Uncharacterized lipoprotein YbaY (ybaY) in Escherichia coli

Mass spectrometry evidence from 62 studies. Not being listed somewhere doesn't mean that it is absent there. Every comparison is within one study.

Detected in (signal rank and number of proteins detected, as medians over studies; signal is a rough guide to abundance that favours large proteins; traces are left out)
- cultured cells (Escherichia coli with Escherichia phage hildybeyeler) | rank 200 of 2400 (1 study)
- adhered cells | rank 140 of 1000 (1 study)
- biofilm | rank 520 of 2200 (2 studies, 130 to 910)
- cultured cells | rank 500 of 1700 (46 studies, middle half 320 to 780)
- cultured cells (Escherichia coli with Eggerthella lenta) | rank 790 of 1300 (1 study)
- cultured cells (Escherichia coli with Piromyces finnis) | rank 1100 of 1600 (1 study)

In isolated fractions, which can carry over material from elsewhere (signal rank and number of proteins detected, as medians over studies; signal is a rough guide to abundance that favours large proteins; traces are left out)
- cultured cells, outer membrane vesicles | rank 4 of 210 (1 study)
- cultured cells, membranes | rank 79 of 1300 (1 study)
- cultured cells, extracellular vesicles | rank 89 of 660 (2 studies, 79 to 99)
- cultured cells, 50S ribosomal particles | rank 140 of 860 (1 study)
- cultured cells, 40S particles | rank 180 of 1000 (1 study)
- cultured cells, insoluble fraction | rank 260 of 2000 (2 studies, 220 to 300)
- cultured cells, 20S particles | rank 270 of 1100 (1 study)
- cultured cells, soluble high molecular weight fraction | rank 360 of 1800 (1 study)
- cultured cells, membrane vesicles, gradient fraction 10 | rank 280 of 1100 (1 study)
- cultured cells, 30S ribosomal particles | rank 300 of 1000 (1 study)
- cultured cells, membrane vesicles | rank 370 of 1500 (1 study)
- cultured cells, membrane vesicles, gradient fraction 8 | rank 460 of 2000 (1 study)
- cultured cells, protein aggregates | rank 560 of 2400 (1 study)

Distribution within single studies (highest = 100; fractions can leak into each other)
- fractions of cultured cells: membrane vesicles, gradient fraction 8 100, membrane vesicles 98, membrane vesicles, gradient fraction 10 96, membrane vesicles, gradient fraction 7 72, down to membrane vesicles, gradient fraction 3 11

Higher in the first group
- valine added vs no addition, editing-deficient IleRS with clpB deletion — Escherichia coli K-12 cells — 1.6x (n=4)
- norvaline added vs no addition, editing-deficient IleRS with clpB deletion — Escherichia coli K-12 cells — 1.6x (n=4)
- valine added vs no addition, editing-deficient IleRS — Escherichia coli K-12 cells — 1.7x (n=4)
- exponential phase vs lag phase — Escherichia coli K-12 DH5α cells grown in M9LB medium — 1.4x (n=3)

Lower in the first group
- dnaKJ deletion vs wild type — Escherichia coli MG1655 cells grown in LB — 1.6x (n=2)
- dnaKJ and lon deletion vs wild type — Escherichia coli MG1655 cells grown in LB — 2.1x (n=2)
- periplasmic hGH production (OmpA signal peptide) vs empty vector — Escherichia coli W3110 Δrha cells carrying a rhamnose-inducible expression vector, grown in LB — 1.9x (n=3)
- periplasmic hGH production (PhoA signal peptide) vs empty vector — Escherichia coli W3110 Δrha cells carrying a rhamnose-inducible expression vector, grown in LB — 3.1x (n=3)
- 90 min outgrowth vs stationary phase (0 min) — Escherichia coli K-12 cells growing in LB — 7.6x (n=2)
- miaA deletion vs wild type — extraintestinal pathogenic Escherichia coli strain UTI89 grown in LB to mid-log phase — 1.8x (n=3)
- early stationary phase vs exponential phase — OOPS interphase (protein-RNA adducts) from UV-cross-linked Escherichia coli K-12 DH5α cells grown in M9LB medium — 1.8x (n=3)
- hfq deletion vs wild type — Escherichia coli K-12 MG1655 cells grown in Gutnick minimal medium and nitrogen-starved for 24 h — 2.3x (n=3)
- tusA deletion vs wild type — Escherichia coli BW25113 cells grown anaerobically in LB with nitrate — 5.2x (n=3)
- mnmA deletion vs wild type — Escherichia coli BW25113 cells grown anaerobically in LB with nitrate — 2.2x (n=3)
- evolved K4Me2 vs K4e parental strain, during mevalonate production — engineered formatotrophic Escherichia coli K4 strains carrying the mevalonate pathway plasmid — 2.8x (n=4)
- evolved clones after 18 rounds of adaptive evolution vs starting unevolved strain — engineered fermentation-deficient Escherichia coli CM15 strain expressing the rBOX fatty-alcohol pathway, grown on glucose in M9 medium — 4.6x (n=3)
- Resc4 expression vs natural metC expression — soluble fraction of E. coli delta metC cells grown in minimal medium to stationary phase — 2.6x (n=3)
- 0.05 mM IPTG vs no IPTG, phaB plasmid — engineered E. coli strain MX203 cultures — 1.6x (n=3)
- 0.5 mM IPTG vs no IPTG, phaB plasmid — engineered E. coli strain MX203 cultures — 2.2x (n=3)

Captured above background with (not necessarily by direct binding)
- DXPS-ABP 1 adduct pull-down vs biotin control — pull-downs from Escherichia coli MG1655 lysate with immobilized DXPS-ABP 1 adducts — 3.7x (n=3, technical repeats)

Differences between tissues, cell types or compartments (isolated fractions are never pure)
- Tris/Triton X-100-soluble fraction vs Tris-soluble fraction — Escherichia coli K-12 MG1655 cells grown in LB to early stationary phase — quantified only in Triton-soluble (n=3)
- outer membrane vesicles vs parent whole bacteria — Escherichia coli cultured cells — quantified only in OMVs (n=3)